Title: Caenorhabditis elegans ddx-17 (RNA helicase)

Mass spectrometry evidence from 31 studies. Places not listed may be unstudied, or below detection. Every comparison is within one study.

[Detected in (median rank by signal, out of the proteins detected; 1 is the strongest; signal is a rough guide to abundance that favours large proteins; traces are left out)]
• gonad — rank 120 of 2500 (1 study)
• whole animal — rank 350 of 4700 (4 studies, 210 to 1200)
• embryo — rank 300 of 1900 (1 study)
• L4 larva — rank 330 of 1700 (1 study)
• whole organism — rank 520 of 4100 (6 studies, 370 to 1200)
• young adult — rank 470 of 3000 (4 studies, 150 to 600)
• intestine — rank 470 of 2100 (1 study)
• larva — rank 600 of 3300 (1 study)
• whole body — rank 760 of 4700 (7 studies, 500 to 870)
• germline — rank 340 of 720 (1 study)
• adult worm — rank 720 of 2100 (1 study)
• whole worm — rank 900 of 1400 (1 study)
• dauer larva — rank 1900 of 3100 (1 study)

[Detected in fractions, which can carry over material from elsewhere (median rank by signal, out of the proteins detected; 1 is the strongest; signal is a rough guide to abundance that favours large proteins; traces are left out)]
• whole animal, insoluble fraction — rank 120 of 3900 (1 study)
• whole animal, polysomes — rank 400 of 2900 (1 study)

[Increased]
• L3 larvae (exiting dauer) vs dauer larvae [whole daf-2(e1370) mutant Caenorhabditis elegans larvae]: 20× (n=3)
• added Hsp16.2 vs no added chaperone [insoluble fraction of lysate from non-synchronized hsp-17 deletion Caenorhabditis elegans heated at 37 °C]: 4.2× (n=4)

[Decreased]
• UV-B (60 mJ/cm2, 6 h) vs mock treatment [whole L1 larvae of Caenorhabditis elegans (wild type N2)]: 1.9× (n=5)
• UV-B (60 mJ/cm2, 6 h) vs mock treatment [whole L1 larvae of Caenorhabditis elegans lin-52(n771) mutants]: 1.6× (n=5)
• added Hsp17 vs no added chaperone [soluble fraction of lysate from non-synchronized hsp-17 deletion Caenorhabditis elegans heated at 37 °C]: 1.6× (n=4)
• day 5 vs day 1 of adulthood, wild type [whole adult C. elegans worms]: 1.5× (n=4)
• daf-2(e1370) vs wild type, both at day 15 of adulthood [whole adult C. elegans worms]: 1.9× (n=4)
• adult day 12 vs adult day 2, both control RNAi [whole adult Caenorhabditis elegans worms fed E. coli HT115]: 1.9× (n=5)

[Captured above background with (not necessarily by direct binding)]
• UV-crosslinked vs non-crosslinked oligo(dT) capture, vhl-1(ok161) mutant [oligo(dT) pull-downs from young adult vhl-1(ok161) mutant Caenorhabditis elegans worms]: 6.6× (n=2)

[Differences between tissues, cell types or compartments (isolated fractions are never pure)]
• gonad vs intestine, single-worm tissue [Caenorhabditis elegans]: 4.2× higher (n=6)
• gonad vs intestine, tissue pooled from five worms [Caenorhabditis elegans]: 2.6× higher (n=4)
• gonad vs intestine [Caenorhabditis elegans]: 9.8× higher (n=3)